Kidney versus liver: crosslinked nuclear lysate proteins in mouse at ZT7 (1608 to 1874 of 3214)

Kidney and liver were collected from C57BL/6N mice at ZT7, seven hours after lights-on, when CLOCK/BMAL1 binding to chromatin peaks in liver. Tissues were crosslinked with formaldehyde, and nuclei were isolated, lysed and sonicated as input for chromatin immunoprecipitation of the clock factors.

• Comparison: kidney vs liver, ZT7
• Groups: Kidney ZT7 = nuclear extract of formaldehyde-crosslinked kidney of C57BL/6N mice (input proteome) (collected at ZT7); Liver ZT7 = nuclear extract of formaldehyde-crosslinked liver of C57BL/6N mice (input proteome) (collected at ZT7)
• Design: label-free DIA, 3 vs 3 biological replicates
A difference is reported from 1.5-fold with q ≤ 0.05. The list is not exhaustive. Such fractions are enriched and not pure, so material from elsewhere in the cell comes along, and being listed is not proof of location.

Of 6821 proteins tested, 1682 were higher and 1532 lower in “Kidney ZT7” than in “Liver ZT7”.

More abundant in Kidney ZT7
gene,name,factor,same_direction_in
Dynlrb1,Dynein light chain roadblock-type 1,2.9-fold,3/3
Entpd5,Ectonucleoside triphosphate diphosphohydrolase 5,2.9-fold,3/3
Rabep2,Rab GTPase-binding effector protein 2,2.9-fold,3/3
Zfp707,"Isoform of D3Z445, Zinc finger protein 707",2.9-fold,3/3
Tsfm,"Elongation factor Ts, mitochondrial",2.9-fold,3/3
Brwd1,Bromodomain and WD repeat-containing protein 1,2.9-fold,3/3
Gkap1,G kinase-anchoring protein 1,2.9-fold,3/3
Pxn,Paxillin,2.9-fold,3/3
Atp5a1,"Isoform of Q03265, ATP synthase subunit alpha",2.9-fold,3/3
Taldo1,Transaldolase,2.9-fold,3/3
G6pdx,Glucose-6-phosphate 1-dehydrogenase X,2.8-fold,3/3
Col18a1,Collagen alpha-1(XVIII) chain,2.8-fold,3/3
Galc,Galactocerebrosidase,2.8-fold,3/3
Myo6,Unconventional myosin-VI,2.8-fold,3/3
Cnn1,Calponin-1,2.8-fold,3/3
Gpx4,Phospholipid hydroperoxide glutathione peroxidase GPX4,2.8-fold,3/3
Mdm1,Nuclear protein MDM1,2.8-fold,3/3
Thnsl2,Threonine synthase-like 2,2.8-fold,3/3
Acadm,"Medium-chain specific acyl-CoA dehydrogenase, mitochondrial",2.8-fold,3/3
Sugct,Succinyl-CoA:glutarate CoA-transferase,2.8-fold,3/3
Pcm1,Pericentriolar material 1 protein,2.8-fold,3/3
Acmsd,2-amino-3-carboxymuconate-6-semialdehyde decarboxylase,2.8-fold,3/3
Mecp2,Methyl-CpG-binding protein 2,2.8-fold,3/3
H2-Aa,"H-2 class II histocompatibility antigen, A-B alpha chain",2.8-fold,3/3
Grsf1,G-rich sequence factor 1,2.8-fold,3/3
Phc3,Polyhomeotic-like protein 3,2.8-fold,3/3
Serhl,Serine hydrolase-like protein,2.8-fold,3/3
Rida,2-iminobutanoate/2-iminopropanoate deaminase,2.8-fold,3/3
Slc25a3,Solute carrier family 25 member 3,2.8-fold,3/3
Smarcd1,SWI/SNF-related matrix-associated actin-dependent regulator of chromatin subfamily D member 1,2.8-fold,3/3
Pard6b,Partitioning defective 6 homolog beta,2.8-fold,3/3
Ndufa11,NADH dehydrogenase [ubiquinone] 1 alpha subcomplex subunit 11,2.8-fold,3/3
Park7,Parkinson disease protein 7 homolog,2.8-fold,3/3
Shroom3,Protein Shroom3,2.8-fold,3/3
Iscu,Iron-sulfur cluster assembly enzyme ISCU,2.8-fold,3/3
Isoc2a,Isochorismatase domain-containing protein 2A,2.8-fold,3/3
Ehhadh,Peroxisomal bifunctional enzyme,2.8-fold,3/3
Mecr,"Enoyl-[acyl-carrier-protein] reductase, mitochondrial",2.8-fold,3/3
Kctd12,BTB/POZ domain-containing protein KCTD12,2.8-fold,3/3
Gys1,"Glycogen [starch] synthase, muscle",2.8-fold,3/3
Rps6ka3,Ribosomal protein S6 kinase alpha-3,2.8-fold,3/3
Carmil1,F-actin-uncapping protein LRRC16A,2.8-fold,3/3
Igsf11,Immunoglobulin superfamily member 11,2.8-fold,3/3
Fis1,Mitochondrial fission 1 protein,2.8-fold,3/3
Cox6c,Cytochrome c oxidase subunit 6C,2.8-fold,3/3
Gimap5,GTPase IMAP family member 5,2.8-fold,2/2
Pdlim7,PDZ and LIM domain protein 7,2.8-fold,3/3
Erlin1,Erlin-1,2.7-fold,3/3
Lratd2,LRAT domain containing 1,2.7-fold,3/3
Mtnd1,NADH-ubiquinone oxidoreductase chain 1,2.7-fold,3/3
Sh3bp5,SH3 domain-binding protein 5,2.7-fold,3/3
Apeh,Acylamino-acid-releasing enzyme,2.7-fold,3/3
Slc6a6,Sodium- and chloride-dependent taurine transporter,2.7-fold,3/3
Hbb-y,Hemoglobin subunit epsilon-Y2,2.7-fold,3/3
Immt,MICOS complex subunit Mic60,2.7-fold,3/3
Fam3a,Protein FAM3A,2.7-fold,3/3
Nptn,Neuroplastin,2.7-fold,3/3
Anxa11,Annexin A11,2.7-fold,3/3
Bola3,BolA-like protein 3,2.7-fold,3/3
Arhgef2,Rho guanine nucleotide exchange factor 2,2.7-fold,3/3
Nfs1,Cysteine desulfurase,2.7-fold,3/3
Necap2,Adaptin ear-binding coat-associated protein 2,2.7-fold,3/3
Ctsh,Pro-cathepsin H,2.7-fold,3/3
Cyld,Ubiquitin carboxyl-terminal hydrolase CYLD,2.7-fold,3/3
Ralb,Ras-related protein Ral-B,2.7-fold,3/3
Ube2m,NEDD8-conjugating enzyme Ubc12,2.7-fold,3/3
Ctbp2,C-terminal-binding protein 2,2.7-fold,3/3
Hba,Hemoglobin subunit alpha,2.7-fold,3/3
Acot1,Acyl-coenzyme A thioesterase 1,2.7-fold,3/3
Ncoa3,Nuclear receptor coactivator 3,2.7-fold,3/3
Erp29,Endoplasmic reticulum resident protein 29,2.7-fold,3/3
Gtpbp3,"5-taurinomethyluridine-[tRNA] synthase subunit GTPB3, mitochondrial",2.7-fold,3/3
Capns1,Calpain small subunit 1,2.7-fold,3/3
Rap1gds1,Rap1 GTPase-GDP dissociation stimulator 1,2.7-fold,3/3
Apoc3,Apolipoprotein C-III,2.7-fold,3/3
Snx8,Sorting nexin-8,2.7-fold,3/3
Nfat5,Nuclear factor of activated T-cells 5,2.7-fold,3/3
Snx7,Sorting nexin-7,2.7-fold,3/3
Dbnl,Drebrin-like protein,2.7-fold,3/3
Stk24,Serine/threonine-protein kinase 24,2.7-fold,3/3
Mrpl12,Large ribosomal subunit protein bL12m,2.7-fold,3/3
Gm49416,"Gm49416 readthrough, Predicted gene, 49416",2.7-fold,3/3
Hspe1,"10 kDa heat shock protein, mitochondrial",2.6-fold,3/3
Pacsin2,Protein kinase C and casein kinase substrate in neurons protein 2,2.6-fold,3/3
Cyp2s1,Cytochrome P450 2S1,2.6-fold,3/3
Osbpl8,Oxysterol-binding protein-related protein 8,2.6-fold,3/3
Ctsa,Lysosomal protective protein,2.6-fold,3/3
Chchd5,Coiled-coil-helix-coiled-coil-helix domain-containing protein 5,2.6-fold,3/3
Nectin3,Nectin-3,2.6-fold,3/3
Iah1,Isoamyl acetate-hydrolyzing esterase 1 homolog,2.6-fold,3/3
Atp5f1a,"ATP synthase F(1) complex subunit alpha, mitochondrial",2.6-fold,3/3
Wwtr1,WW domain-containing transcription regulator protein 1,2.6-fold,3/3
Pdgfrb,Platelet-derived growth factor receptor beta,2.6-fold,3/3
Gsta4,Glutathione S-transferase A4,2.6-fold,3/3
Pgm3,Phosphoacetylglucosamine mutase,2.6-fold,3/3
Sun1,SUN domain-containing protein 1,2.6-fold,3/3
Efemp1,EGF-containing fibulin-like extracellular matrix protein 1,2.6-fold,3/3
Ppm1h,Protein phosphatase 1H,2.6-fold,3/3
Brk1,Protein BRICK1,2.6-fold,3/3
Gsk3a,Glycogen synthase kinase-3 alpha,2.6-fold,3/3
Chp1,Calcineurin B homologous protein 1,2.6-fold,3/3
Dst,Dystonin,2.6-fold,3/3
Parva,Alpha-parvin,2.6-fold,3/3
Sipa1l1,Signal-induced proliferation-associated 1-like protein 1,2.6-fold,3/3
Cnpy4,Protein canopy homolog 4,2.6-fold,3/3
Bles03,UPF0696 protein C11orf68 homolog,2.6-fold,3/3
Cmpk1,UMP-CMP kinase,2.6-fold,3/3
Dpysl2,Dihydropyrimidinase-related protein 2,2.6-fold,3/3
Hspa1b,Heat shock 70 kDa protein 1B,2.6-fold,3/3
Phpt1,14 kDa phosphohistidine phosphatase,2.6-fold,3/3
Nmnat3,Nicotinamide/nicotinic acid mononucleotide adenylyltransferase 3,2.6-fold,3/3
F8a1,40-kDa huntingtin-associated protein,2.6-fold,3/3
Thop1,Thimet oligopeptidase,2.6-fold,3/3
Ube2n,Ubiquitin-conjugating enzyme E2 N,2.6-fold,3/3
Rbbp9,Serine hydrolase RBBP9,2.6-fold,3/3
Rtn3,Reticulon-3,2.6-fold,3/3
Nt5c2,Cytosolic purine 5'-nucleotidase,2.6-fold,3/3
Cltb,Clathrin light chain B,2.6-fold,3/3
Tacc2,"Isoform of Q9JJG0, Transforming, acidic coiled-coil containing protein 2",2.6-fold,3/3
Trim47,E3 ubiquitin-protein ligase TRIM47,2.6-fold,3/3
Ppp1r7,Protein phosphatase 1 regulatory subunit 7,2.6-fold,3/3
Ptges2,Prostaglandin E synthase 2,2.6-fold,3/3
Git1,ARF GTPase-activating protein GIT1,2.6-fold,3/3
Mapre1,Microtubule-associated protein RP/EB family member 1,2.5-fold,3/3
Tstd1,Thiosulfate sulfurtransferase (rhodanese)-like domain containing 1,2.5-fold,3/3
Pde7a,"High affinity 3',5'-cyclic-AMP phosphodiesterase 7A",2.5-fold,3/3
Dnaja4,DnaJ homolog subfamily A member 4,2.5-fold,3/3
Rsu1,Ras suppressor protein 1,2.5-fold,3/3
Hccs,Holocytochrome c-type synthase,2.5-fold,3/3
Fn3krp,Ketosamine-3-kinase,2.5-fold,3/3
Lnpep,Leucyl-cystinyl aminopeptidase,2.5-fold,3/3
Ppp2r2a,Serine/threonine-protein phosphatase 2A 55 kDa regulatory subunit B alpha isoform,2.5-fold,3/3
Lcmt1,"Isoform of A2RTH5, Leucine carboxyl methyltransferase 1",2.5-fold,3/3

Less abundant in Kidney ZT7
symbol,protein,factor,same_direction_in
Naa16,"N-alpha-acetyltransferase 16, NatA auxiliary subunit",2.6-fold,3/3
Stat5a,Signal transducer and activator of transcription 5A,2.6-fold,3/3
Bhlhe40,Class E basic helix-loop-helix protein 40,2.6-fold,3/3
Nat8f2,N-acetyltransferase family 8 member 2,2.6-fold,3/3
Cage1,Cancer-associated gene 1 protein homolog,2.6-fold,2/2
Pik3c3,Phosphatidylinositol 3-kinase catalytic subunit type 3,2.6-fold,3/3
Lipt2,"Octanoyl-[acyl-carrier-protein]:protein N-octanoyltransferase LIPT2, mitochondrial",2.6-fold,2/2
Nop14,Nucleolar protein 14,2.6-fold,3/3
Rigi,Antiviral innate immune response receptor RIG-I,2.6-fold,3/3
Cebpz,CCAAT/enhancer-binding protein zeta,2.6-fold,3/3
Ctu1,Cytoplasmic tRNA 2-thiolation protein 1,2.6-fold,3/3
Cpne2,Copine-2,2.6-fold,3/3
Nans,N-acetylneuraminate-9-phosphate synthase,2.6-fold,3/3
Asl,Argininosuccinate lyase,2.6-fold,3/3
Ppfibp2,Liprin-beta-2,2.6-fold,3/3
Eif2d,Eukaryotic translation initiation factor 2D,2.6-fold,3/3
Ddx51,ATP-dependent RNA helicase DDX51,2.6-fold,3/3
Fam83h,Protein FAM83H,2.6-fold,3/3
Repin1,DNA-binding protein REPIN1,2.6-fold,3/3
Stat3,Signal transducer and activator of transcription 3,2.6-fold,3/3
Celf2,CUGBP Elav-like family member 2,2.6-fold,3/3
Dis3l,DIS3-like exonuclease 1,2.6-fold,2/2
Srp72,Signal recognition particle subunit SRP72,2.6-fold,3/3
Deptor,DEP domain-containing mTOR-interacting protein,2.6-fold,3/3
Psmb10,Proteasome subunit beta type-10,2.6-fold,3/3
Ppib,Peptidyl-prolyl cis-trans isomerase B,2.6-fold,3/3
Tsr1,Pre-rRNA-processing protein TSR1 homolog,2.6-fold,3/3
Rpl5,Large ribosomal subunit protein uL18,2.6-fold,3/3
Kpna2,Importin subunit alpha-1,2.6-fold,3/3
Hfe,Hereditary hemochromatosis protein homolog,2.6-fold,2/2
Kif13b,Kinesin family member 13B,2.5-fold,3/3
Hsd17b10,3-hydroxyacyl-CoA dehydrogenase type-2,2.5-fold,3/3
Ifi47,GTP-binding protein,2.5-fold,3/3
Atp9b,Probable phospholipid-transporting ATPase IIB,2.5-fold,2/2
Lama3,Laminin subunit alpha-3,2.5-fold,3/3
Lipt1,"Lipoyl amidotransferase LIPT1, mitochondrial",2.5-fold,3/3
Rps3a,Small ribosomal subunit protein eS1,2.5-fold,3/3
Gcn1,Stalled ribosome sensor GCN1,2.5-fold,3/3
Sar1b,Small COPII coat GTPase SAR1B,2.5-fold,3/3
Atg2a,Autophagy-related protein 2 homolog A,2.5-fold,3/3
Ppan,Suppressor of SWI4 1 homolog,2.5-fold,2/2
Tyk2,Non-receptor tyrosine-protein kinase TYK2,2.5-fold,3/3
Hgfac,Hepatocyte growth factor activator serine protease,2.5-fold,2/2
Tmem131,Transmembrane protein 131,2.5-fold,2/2
Ifi204,Interferon-activable protein 204,2.5-fold,3/3
Frem1,FRAS1-related extracellular matrix protein 1,2.5-fold,3/3
Trabd,TraB domain-containing protein,2.5-fold,3/3
Micu1,"Calcium uptake protein 1, mitochondrial",2.5-fold,3/3
Anxa6,Annexin A6,2.5-fold,3/3
Slc25a20,Mitochondrial carnitine/acylcarnitine carrier protein,2.5-fold,3/3
Nfic,Nuclear factor 1 C-type,2.5-fold,3/3
Fau,Ubiquitin-like FUBI-ribosomal protein eS30 fusion protein,2.5-fold,3/3
Eif2s3x,"Eukaryotic translation initiation factor 2 subunit 3, X-linked",2.5-fold,3/3
Jagn1,Protein jagunal homolog 1,2.5-fold,3/3
Nmnat1,Nicotinamide/nicotinic acid mononucleotide adenylyltransferase 1,2.5-fold,3/3
Aldh1l1,Cytosolic 10-formyltetrahydrofolate dehydrogenase,2.5-fold,3/3
Kctd10,BTB/POZ domain-containing adapter for CUL3-mediated RhoA degradation protein 3,2.5-fold,3/3
Irs1,Insulin receptor substrate 1,2.5-fold,3/3
Dnajc1,DnaJ homolog subfamily C member 1,2.5-fold,3/3
Gstt1,Glutathione S-transferase theta-1,2.5-fold,3/3
Eefsec,Selenocysteine-specific elongation factor,2.5-fold,3/3
Alcam,CD166 antigen,2.5-fold,3/3
G6pc1,Glucose-6-phosphatase catalytic subunit 1,2.5-fold,3/3
Chn2,"Isoform of Q80XD1, Chimaerin",2.5-fold,2/2
Pak1ip1,p21-activated protein kinase-interacting protein 1,2.5-fold,3/3
Ece1,Endothelin-converting enzyme 1,2.5-fold,3/3
Fbxo3,F-box only protein 3,2.5-fold,3/3
Dicer1,Endoribonuclease Dicer,2.5-fold,3/3
Rpsa,Small ribosomal subunit protein uS2,2.4-fold,3/3
Fyb1,FYN-binding protein 1,2.4-fold,3/3
Foxo1,Forkhead box protein O1,2.4-fold,2/2
Ptgfrn,Prostaglandin F2 receptor negative regulator,2.4-fold,3/3
Trip4,Activating signal cointegrator 1,2.4-fold,3/3
Tecpr1,Tectonin beta-propeller repeat-containing protein 1,2.4-fold,2/2
Srp68,Signal recognition particle subunit SRP68,2.4-fold,3/3
Slc2a2,"Solute carrier family 2, facilitated glucose transporter member 2",2.4-fold,3/3
Cnp,"2',3'-cyclic-nucleotide 3'-phosphodiesterase",2.4-fold,3/3
Pgap1,GPI inositol-deacylase,2.4-fold,3/3
Pld4,5'-3' exonuclease PLD4,2.4-fold,2/2
Zcchc2,Zinc finger CCHC domain-containing protein 2,2.4-fold,3/3
F10,Coagulation factor X,2.4-fold,3/3
Nat10,RNA cytidine acetyltransferase,2.4-fold,3/3
Tbc1d15,TBC1 domain family member 15,2.4-fold,3/3
Nmt2,Glycylpeptide N-tetradecanoyltransferase 2,2.4-fold,3/3
Eef2k,Eukaryotic elongation factor 2 kinase,2.4-fold,3/3
Mob3a,MOB kinase activator 3A,2.4-fold,3/3
Irgm2,Immunity-related GTPase family M protein 2,2.4-fold,3/3
Akr1c14,3-alpha-hydroxysteroid dehydrogenase type 1,2.4-fold,3/3
Chd1,Chromodomain-helicase-DNA-binding protein 1,2.4-fold,3/3
Nat8f5,Probable N-acetyltransferase family 8 member 5,2.4-fold,3/3
Tmem38b,Trimeric intracellular cation channel type B,2.4-fold,2/2
Aldh2,"Aldehyde dehydrogenase, mitochondrial",2.4-fold,3/3
Rsl1d1,Ribosomal L1 domain-containing protein 1,2.4-fold,3/3
Itga9,Integrin alpha-9,2.4-fold,2/2
Eif2a,Eukaryotic translation initiation factor 2A,2.4-fold,3/3
Q91Z58,Uncharacterized protein C6orf132 homolog,2.4-fold,3/3
Ccnl1,Cyclin-L1,2.4-fold,3/3
Inmt,Indolethylamine N-methyltransferase,2.4-fold,3/3
Eif2ak2,"Interferon-induced, double-stranded RNA-activated protein kinase",2.4-fold,3/3
Smg1,Serine/threonine-protein kinase SMG1,2.4-fold,3/3
Erbb3,Receptor tyrosine-protein kinase erbB-3,2.4-fold,3/3
Cluh,Clustered mitochondria protein homolog,2.4-fold,3/3
Kctd21,BTB/POZ domain-containing protein KCTD21,2.4-fold,2/2
Eif3e,Eukaryotic translation initiation factor 3 subunit E,2.4-fold,3/3
Atp13a1,Endoplasmic reticulum transmembrane helix translocase,2.4-fold,3/3
Qser1,Glutamine and serine-rich protein 1,2.4-fold,2/2
Cenpe,Centromere-associated protein E,2.4-fold,3/3
Epg5,Ectopic P granules protein 5 homolog,2.4-fold,2/2
Cwf19l1,CWF19-like protein 1,2.4-fold,3/3
Alg9,"Alpha-1,2-mannosyltransferase ALG9",2.4-fold,3/3
Ibtk,Inhibitor of Bruton tyrosine kinase,2.4-fold,3/3
Znf524,Zinc finger protein 524,2.4-fold,2/2
Fbxo6,F-box only protein 6,2.3-fold,3/3
Cwc22,Pre-mRNA-splicing factor CWC22 homolog,2.3-fold,3/3
Slc35a3,"Isoform of Q8R1T4, Solute carrier family 35 (UDP-N-acetylglucosamine (UDP-GlcNAc) transporter), member 3",2.3-fold,3/3
Odr4,Protein odr-4 homolog,2.3-fold,3/3
Dhrs1,Dehydrogenase/reductase SDR family member 1,2.3-fold,3/3
Dpp9,Dipeptidyl peptidase 9,2.3-fold,3/3
Afg2b,ATPase family gene 2 protein homolog B,2.3-fold,3/3
Nat2,Arylamine N-acetyltransferase 2,2.3-fold,3/3
Ubr3,E3 ubiquitin-protein ligase UBR3,2.3-fold,3/3
Focad,Focadhesin,2.3-fold,3/3
Larp1b,La ribonucleoprotein 1B,2.3-fold,3/3
Vmp1,Vacuole membrane protein 1,2.3-fold,3/3
Plxna4,Plexin-A4,2.3-fold,3/3
Ddx47,Probable ATP-dependent RNA helicase DDX47,2.3-fold,3/3
Gbp6,Guanylate-binding protein 6,2.3-fold,3/3
Emc1,ER membrane protein complex subunit 1,2.3-fold,3/3
Abcf1,ATP-binding cassette sub-family F member 1,2.3-fold,3/3
Ranbp10,Ran-binding protein 10,2.3-fold,3/3
Ppil2,RING-type E3 ubiquitin-protein ligase PPIL2,2.3-fold,3/3
Dcakd,Dephospho-CoA kinase domain-containing protein,2.3-fold,3/3
Sec11c,Signal peptidase complex catalytic subunit SEC11C,2.3-fold,3/3
Xrn1,5'-3' exoribonuclease 1,2.3-fold,3/3